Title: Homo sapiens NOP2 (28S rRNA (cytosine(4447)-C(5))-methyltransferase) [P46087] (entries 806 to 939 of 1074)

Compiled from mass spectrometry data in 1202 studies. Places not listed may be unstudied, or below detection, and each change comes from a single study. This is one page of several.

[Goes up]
human Ff-I01 iPSCs differentiated into hepatocyte-like cells in 2D culture; day 7 of differentiation vs day 0 iPSCs: 2.3× (n=3)
human Ff-I01 iPSCs differentiated into hepatocyte-like cells in 2D culture; day 9 of differentiation vs day 0 iPSCs: 1.6× (n=3)
human Ff-I01 iPSCs differentiated into hepatocyte-like cells in 2D culture; day 11 of differentiation vs day 0 iPSCs: 1.4× (n=3)
human Ff-I01 iPSCs differentiated into hepatocyte-like cells in 2D culture; day 17 of differentiation vs day 0 iPSCs: 1.6× (n=2)
human K029A melanoma cells; chronic BRAF-inhibitor resistant vs parental, both DMSO-treated: 1.4× (n=3)
human K562 cells; 10-fold excess cysteine vs complete medium (24 h): 1.9× (n=4)
liver tissue from patients with hepatocellular carcinoma; hepatocellular carcinoma tumor vs adjacent non-tumor tissue: 3× (n=124)
immune cell-depleted cell pellets (tumor, hepatocyte and stromal cells) from liver tissue of patients with hepatocellular carcinoma; hepatocellular carcinoma tumor vs adjacent non-tumorous liver: 2× (n=29)
lung tissue of non-small cell lung cancer patients; lung tumor vs normal tumor-adjacent tissue: 1.7× (n=25)
primary non-small cell lung tumours from patients; squamous cell carcinoma vs adenocarcinoma: 1.9× (n=24)
monocyte-derived myeloid cells from healthy human blood donors vs monocytes from healthy human blood donors; M2 macrophages vs monocytes: 1.8× (n=3)
IL-2 expanded human MAIT cells isolated from blood and cultured; stimulation (anti-CD3/CD28, IL-12, IL-18, 18 h) vs IL-2 only: 2× (n=4)
human MCF7 breast cancer cells; tamoxifen-resistant (TAMR) vs parental, both serum-starved and unstimulated: 2.6× (n=3)
human MCF7 breast cancer cells; tamoxifen-resistant (TAMR) cells with 4-hydroxytamoxifen vs parental cells in normal medium: 1.9× (n=3)
human MDA-MB-435 cells; CPYPP (10 µM, 24 h) vs untreated: 1.5× (n=2)
human PANC-1 pancreatic cancer cells; PRLX-93936 (500 nM, 10 h) vs DMSO: 1.5× (n=3)
laser-microdissected cells from formalin-fixed prostate tissue of a patient with signet ring cell carcinoma; signet ring carcinoma cells vs non-cancerous epithelial cells: 2.5× (n=3)
human induced pluripotent stem cell-derived retinal pigment epithelium monolayers; 12 h after enzymatic dissociation vs undissociated monolayer: 1.6× (n=3)
human induced pluripotent stem cell-derived retinal pigment epithelium monolayers; 48 h after enzymatic dissociation vs undissociated monolayer: 1.7× (n=3)
in vitro differentiated human SGBS adipocytes; rosiglitazone vs DMSO (8 days): 1.6× (n=3)
full-thickness skin biopsies from leg wounds of healthy older adults; 2 days after wounding vs 1 day after wounding: 1.5× (n=14)
full-thickness skin biopsies from leg wounds of healthy older adults; 7 days after wounding vs 1 day after wounding: 1.4× (n=14)
patient-derived SU-DIPGXIII diffuse midline glioma cells; FB23-2 (8 µM, 24 h) vs DMSO: quantified only in FB23-2 (n=3)
in vitro stimulated primary human T cells; chronic vs acute stimulation at day 6: 1.6× (n=3)
in vitro stimulated primary human T cells; chronic vs acute stimulation at day 8: 2.5× (n=3)
undifferentiated human THP-1 monocytic cells; 20 nm ammonium gold nanoparticles (15 µg/mL, 24 h) vs untreated: 1.5× (n=3)
chromatin fraction of human U2OS cells; H2O2 (60 min) vs untreated: 1.5× (n=4)
culture supernatant of human U937 cells; TNF plus Smac mimetic plus IDN-6556 (7 h) vs untreated: 1.7× (n=4)

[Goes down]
human 22Rv1 prostate cancer cells vs human RWPE-1 benign prostate epithelial cells; 22Rv1 prostate cancer cells vs benign RWPE-1 cells, both in MEM: 1.5× (n=3)
human A375 melanoma cells; A922500 (DGAT1 inhibitor, 72 h) vs untreated: 1.6× (n=3)
human A431 epidermoid carcinoma cells; gefitinib (48 h) vs untreated, both with control siRNA: 1.4× (n=3)
human A549 lung carcinoma cells (lysate); actinomycin D + nutlin-3a vs untreated: 2.2× (n=3)
chromatin fraction of human BLaER1 cells; 24 h after induction vs uninduced, both DMSO vehicle: 1.9× (n=3)
concentrated conditioned medium of human bone marrow-derived multipotent stromal cells cultured in serum-free medium; CHIR99021 plus IFN-gamma vs untreated: 1.7× (n=4)
chronically stimulated human primary CD8+ T cells expanded in culture; TWS119 (7 µmol/L) vs DMSO: 2.9× (n=3)
human cerebral organoids derived from stem cells; day 25 vs day 0 of differentiation: 1.6× (n=4)
human cerebral organoids derived from stem cells; day 43 vs day 0 of differentiation: 2.3× (n=4)
human cerebral organoids derived from stem cells; day 70 vs day 0 of differentiation: 2.9× (n=4)
human cerebral organoids derived from stem cells; day 120 vs day 0 of differentiation: 2.8× (n=4)
human CHLA-25 Ewing sarcoma cells with doxycycline-inducible EWSR1-ERG shRNA; doxycycline-induced EWSR1-ERG knockdown vs untreated: 1.7× (n=3)
10-week cortical organoids differentiated from human induced pluripotent stem cells vs human induced pluripotent stem cells (UCLiOO017-A-1 line); cortical organoids (IDMA medium) vs undifferentiated iPSCs: 18× (n=3)
10-week cortical organoids differentiated from human induced pluripotent stem cells vs human induced pluripotent stem cells (UCLiOO017-A-1 line); cortical organoids (BrainPhys medium) vs undifferentiated iPSCs: 52× (n=3)
human neural stem cells differentiated in culture for 14 days vs human neural stem cells in culture; 14 days of differentiation (PBS) vs undifferentiated: 2.7× (n=3)
human neocortex-derived neuroepithelial stem cell cultures; 30 days of differentiation vs undifferentiated stem cells: 1.7× (n=3)
human neocortex-derived neuroepithelial stem cell cultures; 60 days of differentiation vs undifferentiated stem cells: 2.1× (n=3)
human neocortex-derived neuroepithelial stem cell cultures; 90 days of differentiation vs undifferentiated stem cells: 2.1× (n=3)
human neocortex-derived neuroepithelial stem cell cultures; 120 days of differentiation vs undifferentiated stem cells: 2.6× (n=2)
human DU145 prostate cancer cells; menadione vs untreated: 1.6× (n=4)
embryoid bodies differentiated from human H9 embryonic stem cells vs human H9 embryonic stem cells; embryoid body differentiation vs undifferentiated stem cells: 1.5× (n=3)
FACS-sorted erythroid cells from in vitro differentiation of human CD34+ hematopoietic stem and progenitor cells; orthochromatic stage vs polychromatophilic stage: 1.8× (n=4)
esophageal biopsies from humans; Barrett's esophagus vs normal esophagus: 5.9× (n=5)
human EW-7 Ewing sarcoma cells with doxycycline-inducible EWSR1-FLI1 shRNA; doxycycline-induced EWSR1-FLI1 knockdown vs untreated: 1.6× (n=3)
human HaCaT keratinocyte cell line; conditioned medium from UVA-irradiated NHEK vs from non-irradiated NHEK: 1.6× (n=7)
human HCCLM3 hepatocellular carcinoma cells; TGFB1 (10 ng/mL, 48 h) vs untreated: 1.7× (n=3)
urea-soluble insoluble fraction of human HEK293 cells transfected with huntingtin exon 1 constructs; Httex1 72Q vs Httex1 16Q: 2× (n=3)
human HEK293T cells; chronic heat stress 39 °C for 4 days vs 37 °C, Hsp90α knockout: 2× (n=3)
human HEK293T cells; chronic heat stress 39 °C for 4 days vs 37 °C, Hsp90β knockout: 1.9× (n=3)
human HEK293T cells; cysteine-free medium vs complete medium (24 h): 1.7× (n=4)
human HEK293T cells; MLN4924 vs DMSO in cysteine-free medium: 1.6× (n=4)
CD34-positive hematopoietic stem cells from mobilized peripheral blood of healthy donors, expanded in vitro; 14 days on 2D polystyrene vs day 0: 1.8× (n=4)
CD34-positive hematopoietic stem cells from mobilized peripheral blood of healthy donors, expanded in vitro; 14 days on 3D PDMS scaffolds vs day 0: 1.9× (n=4)
human hematopoietic stem cells cultured ex vivo; day 11 vs day 7 of culture: 1.8× (n=4)
human induced pluripotent stem cells undergoing hepatogenic differentiation; day 12 of hepatogenic differentiation vs day 0 undifferentiated: 4.2× (n=4)
human induced pluripotent stem cells undergoing hepatogenic differentiation; day 12 of HC3X differentiation vs day 0 undifferentiated: 6.1× (n=4)
human induced pluripotent stem cells undergoing hepatogenic differentiation; day 20 of HC3X differentiation vs day 0 undifferentiated: 6.2× (n=4)
human HL-60 clone 15 cells; sodium butyrate (0.5 mM, 5 days) vs undifferentiated: 1.7× (n=4)
human hTERT RPE-1 retinal pigment epithelial cells; ionizing radiation-induced senescence vs proliferating cells: 2.6× (n=4)
human Huh7 hepatoma cells; SARS-CoV infection (24 h) vs mock: 1.4× (n=3)
human Huh7 hepatoma cells; SARS-CoV infection (48 h) vs mock: 1.4× (n=3)
human imBMEP-A immortalized bone marrow erythroid progenitor cells; day 7 vs day 0 of differentiation: 2.7× (n=8)
induced hepatocytes differentiated from human iPSCs in culture vs human induced pluripotent stem cells; induced hepatocytes vs iPSCs, both control: 1.6× (n=5)
human hiPSC-derived Ngn2-induced neurons vs human hiPSCs; Ngn2-induced neurons (18 days) vs hiPSCs: 2.1× (n=2)
human iPSC-derived NGN2-induced glutamatergic neurons; differentiation time point 10 vs time point 1: 3.2× (n=2)
H9 human embryonic stem cells differentiating into induced neurons by NGN2 induction; day 1 vs day 0 of neuronal differentiation: 2.1× (n=2)
H9 human embryonic stem cells differentiating into induced neurons by NGN2 induction; day 2 vs day 0 of neuronal differentiation: 3.1× (n=2)
H9 human embryonic stem cells differentiating into induced neurons by NGN2 induction; day 4 vs day 0 of neuronal differentiation: 3.7× (n=2)
H9 human embryonic stem cells differentiating into induced neurons by NGN2 induction; day 6 vs day 0 of neuronal differentiation: 4.1× (n=2); this study has 3 more such comparisons
human iPSC-derived NGN2-induced glial-free excitatory neurons (igNeurons) differentiated from iPSCs; 9 days of differentiation vs undifferentiated iPSCs: 2.1× (n=3)
human iPSC-derived cells carrying doxycycline-inducible NGN2, cultured feeder-free; day 7 of neuronal induction vs undifferentiated iPSCs: 4.5× (n=3)
human iPSC-derived cells carrying doxycycline-inducible NGN2, cultured feeder-free; day 14 of neuronal induction vs undifferentiated iPSCs: 4.5× (n=3)
human iPSC-derived cardiomyocytes; day 60 vs day 5 of maturation, wild type: 3.6× (n=3)
human iPSC-derived cardiomyocytes; day 60 vs day 5 of maturation, cTnC D65A mutant: 8.7× (n=3)
human iPSC-derived endothelial cells vs human induced pluripotent stem cells; iPSC-derived endothelial cells (day 21) vs undifferentiated iPSCs: 3× (n=3)
human induced pluripotent stem cells differentiated into keratinocytes in culture; day 17 of differentiation vs day 0: 2.8× (n=5)
human KOLF2.1J iPSCs differentiated into neurons in culture; day 7 of neuronal differentiation vs undifferentiated iPSCs: 2.3× (n=5)
human KOLF2.1J iPSCs differentiated into neurons in culture; day 10 of neuronal differentiation vs undifferentiated iPSCs: 4.3× (n=5)
human KOLF2.1J iPSCs differentiated into neurons in culture; day 14 of neuronal differentiation vs undifferentiated iPSCs: 4.9× (n=5)
human KOLF2.1J iPSCs differentiated into neurons in culture; day 21 of neuronal differentiation vs undifferentiated iPSCs: 5.4× (n=5)
human KOLF2.1J iPSCs differentiated into neurons in culture; day 28 of neuronal differentiation vs undifferentiated iPSCs: 5.9× (n=5)
human jejunal enteroids derived from adult stem cells; apical-out suspension culture vs Matrigel culture, both in differentiation medium for 6 days: 2.1× (n=4)
lysosomes isolated by Lyso-IP from human K562 CRISPRi cells (total lysosomal extract); MYLIP knockdown vs non-targeting control: 1.7× (n=3)
lysosomes isolated by Lyso-IP from human K562 CRISPRi cells (total lysosomal extract); ATP6V1E1 knockdown vs non-targeting control: 3.4× (n=3)
human LUHMES cells differentiated towards neurons in culture; day 15 of differentiation vs day 0, wild type: 5.9× (n=3)
human MCF10A cells; TGF-β1 (10 days) vs untreated: 1.4× (n=2)
human MCF7 breast cancer cells; long-term estrogen-deprived (LTED) vs parental, both serum-starved and unstimulated: 2× (n=3)
human MCF7 breast cancer cells; long-term estrogen-deprived (LTED) cells in their own estrogen-free medium vs parental cells in normal medium: 2.2× (n=3)
human MCF7 breast cancer cells; long-term estrogen deprivation vs parental regular medium: 2.7× (n=3)
human MDA-MB-231 breast cancer cells; palbociclib (7 days) vs DMSO, in serum-containing medium: 2.1× (n=2)
human MDA-MB-231 breast cancer cells; palbociclib (7 days) vs DMSO, serum-free medium for the last 24 h: 1.6× (n=3)
human MDA-MB-231 breast cancer cells vs human MCF-10A breast epithelial cells; MDA-MB-231 triple-negative breast cancer cells vs non-tumorigenic MCF-10A cells: 1.8× (n=9)
human MDA-MB-231 triple-negative breast cancer cells; radioresistant vs parental (radiosensitive): 1.6× (n=3)
human NCI-H510 small cell lung cancer cells with doxycycline-inducible ONECUT2; ONECUT2 induction with doxycycline vs uninduced: 2× (n=4)
3D neural stem cell spheroids derived from human SBAD2 iPSCs by neural induction vs human SBAD2 induced pluripotent stem cells; day 21 neural stem cells vs day 0 iPSCs: 14× (n=5)
pancreatic cells differentiated in vitro from human embryonic stem cell line HUES8; day 59 duct-like organoids vs day 13 pancreatic progenitors: 1.4× (n=3)
human PaTu-8902 pancreatic cancer cells; 5 uM brequinar (7 days) vs DMSO: 1.8× (n=3)
human PC3 prostate cancer cells vs human RWPE-1 benign prostate epithelial cells; PC3 prostate cancer cells vs benign RWPE-1 cells, both in MEM: 2.1× (n=3)
human RD embryonal rhabdomyosarcoma cells; STAU1 knockdown vs control: 1.7× (n=3)
human ReNcell neural stem cells differentiated into neurons; day 3 vs day 0 of neuronal induction, 2D culture: 1.9× (n=2)
human ReNcell neural stem cells differentiated into neurons; day 8 vs day 0 of neuronal induction, 2D culture: 2.4× (n=2)
human ReNcell neural stem cells differentiated into neurons; day 18 vs day 0 of neuronal induction, 2D culture: 2.1× (n=2)
human ReNcell neural stem cells differentiated into neurons; day 3 vs day 0 of neuronal induction, 3D culture: 1.9× (n=2); this study has 2 more such comparisons
DNA-cross-linked proteins purified (PxP) from human RPE1 cells; 6 h recovery vs no recovery after 1.75 mM formaldehyde, wild type: 2.5× (n=3)
in vitro differentiated human SGBS adipocytes; 10 µM TBBPA vs DMSO (4 days): 1.5× (n=4)
human SH-SY5Y neuroblastoma cells; differentiated vs undifferentiated, wild type: 1.7× (n=3)
human SH-SY5Y neuroblastoma cells; retinoic acid in 10% FBS for 6 days vs undifferentiated: 1.7× (n=3)
human SH-SY5Y neuroblastoma cells; retinoic acid then retinoic acid plus TPA in 10% FBS for 6 days vs undifferentiated: 1.7× (n=3)
human SH-SY5Y neuroblastoma cells; retinoic acid in 3% FBS for 6 days vs undifferentiated: 1.9× (n=3)
human SH-SY5Y neuroblastoma cells; retinoic acid then retinoic acid plus TPA in 3% FBS for 6 days vs undifferentiated: 2.1× (n=3)
human pluripotent stem cells differentiating into cerebral organoids; 8 days vs 0 min of differentiation: 1.4× (n=4)
human naive pluripotent stem cells differentiated in 2D culture toward trophectoderm; 2% DMSO vs N2B27 medium without DMSO: 1.6×
human WI-38 fibroblast cells; aging vs control: 1.9×

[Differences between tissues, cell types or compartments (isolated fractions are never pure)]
archival FFPE triple-negative breast cancer tissue, laser-microdissected cellular neighborhoods; immune-enriched vs tumor-enriched cellular neighborhood: 2× lower (n=4)
Homo sapiens CD4+ T cells; nucleus vs cytosol, resting cells: 18× higher (n=3)
cortical brain tissue of healthy adult humans; isolated cerebral vessels vs bulk cortical tissue: 7.5× higher (n=4)
Homo sapiens cultured cells; nucleus vs cytoplasm in mock-infected cells: 190× higher (n=4)
Homo sapiens; cultured fibroblasts vs cultured keratinocytes: 2.4× lower (n=5)
conditioned medium of human DiFi colorectal cancer cells; exomeres vs extracellular vesicle pellet, 2D culture: quantified only in EV pellet 2D (n=3)
conditioned medium of human DiFi colorectal cancer cells; supermeres vs extracellular vesicle pellet, 2D culture: quantified only in EV pellet 2D (n=3)
laser-microdissected epithelial cells from human fallopian tube lesions and high-grade serous carcinoma; FOXJ1-positive vs FOXJ1-negative epithelium: 2.1× lower (n=25)
Homo sapiens; fibroblasts vs embryonic stem cells: 2.2× lower (n=3)
Homo sapiens; fibroblasts vs iPSCs: 1.8× lower (n=3)
Homo sapiens; foreskin fibroblasts vs H9 embryonic stem cells: 1.5× lower (n=3)
Homo sapiens; foreskin fibroblasts vs HS980 embryonic stem cells: 1.4× lower (n=3)
Homo sapiens foreskin fibroblasts; nuclear vs cytoplasmic fraction, mock-infected: 22× higher (n=3)